## At3g23620 Ribosome production factor 2 homolog in Arabidopsis thaliana

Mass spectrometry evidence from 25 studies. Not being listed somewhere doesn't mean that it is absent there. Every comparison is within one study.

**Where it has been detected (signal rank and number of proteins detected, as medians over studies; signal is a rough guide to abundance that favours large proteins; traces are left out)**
- mature pollen | no. 720 of 3700 (1 study)
- embryo | no. 780 of 1900 (1 study)
- root | no. 2700 of 6600 (5 studies, 2000 to 4400)
- whole plant | no. 2600 of 4900 (3 studies, 2200 to 5000)
- cell suspension culture | no. 2600 of 4800 (1 study)
- seedling | no. 2900 of 5000 (7 studies, 1300 to 4200)
- seed | no. 5000 of 7800 (1 study)

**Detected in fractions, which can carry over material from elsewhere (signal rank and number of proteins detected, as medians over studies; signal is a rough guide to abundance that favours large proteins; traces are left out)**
- inflorescence, nuclei-enriched extract | no. 440 of 3200 (1 study)
- cultured cells, clathrin-coated vesicles | no. 490 of 3400 (1 study)
- leaf, cell wall | no. 540 of 2300 (1 study)

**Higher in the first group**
- Arabidopsis thaliana suspension cell cultures; phosphate vs phosphate-starved: 8.7-fold (n=4)
- Arabidopsis thaliana suspension cell cultures; phosphite vs phosphate-starved: 4.4-fold (n=4)
- Arabidopsis thaliana suspension cell cultures; phosphate vs phosphite: 2-fold (n=4)
- roots of 11-day-old Arabidopsis thaliana seedlings; 10 mM KNO3 vs 1 mM KNO3, in Col-0 wild type: 1.5-fold (n=4)
- seeds of Arabidopsis thaliana accession Col-0; imbibed (48 h) vs after-ripened seeds, monosomal fraction: 11-fold (n=3)
- seeds of Arabidopsis thaliana accession Col-0; imbibed (48 h) vs freshly harvested seeds, polysomal fraction: 4.4-fold (n=3)

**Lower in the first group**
- seeds of Arabidopsis thaliana accession Cvi-0 vs seeds of Arabidopsis thaliana accession Col-0; Cvi-0 vs Col-0, imbibed seeds, monosomal fraction: 6.1-fold (n=3)
- seeds of Arabidopsis thaliana accession Cvi-0 vs seeds of Arabidopsis thaliana accession Col-0; Cvi-0 vs Col-0, imbibed seeds, polysomal fraction: 6.4-fold (n=3)
- whole seedlings of Arabidopsis thaliana Col-0 grown 3 days in the dark; 96 h white light vs 0 h (etiolated): 1.9-fold (n=3)
- 3-day-old Arabidopsis thaliana seedlings; bpg2-2 mutant vs wild type: 2.1-fold (n=3)
- 3-day-old Arabidopsis thaliana seedlings; heterozygous uS10c deletion vs wild type: 2.3-fold (n=3)
- 3-day-old Arabidopsis thaliana seedlings; bpg2 mutant with heterozygous uS10c deletion vs wild type: 2.2-fold (n=3)
- Arabidopsis thaliana cell suspension cultures; light-grown vs dark-grown: 1.9-fold (n=4)
- Arabidopsis thaliana Col-0 plants; carbon starvation vs control with carbon: 1.5-fold (n=4)
- Arabidopsis thaliana Col-0 plants; nitrogen starvation vs control with nitrogen: 1.6-fold (n=4)
- Arabidopsis thaliana plants; nitrogen starvation vs control with nitrogen, in atg5 knockout: 5.7-fold (n=4)
- Arabidopsis thaliana plants; nitrogen starvation vs control with nitrogen, in atg7 knockout: 13-fold (n=4)
- Arabidopsis thaliana plants; nitrogen starvation vs control with nitrogen, in atg8 nine-gene mutant: 8.4-fold (n=4)

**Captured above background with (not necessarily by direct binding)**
- anti-FLAG immunoprecipitates from crosslinked nuclei of Arabidopsis thaliana seedlings; VRN1-FLAG line #37 IP vs IP in wild type without the transgene: 5.5-fold (n=2)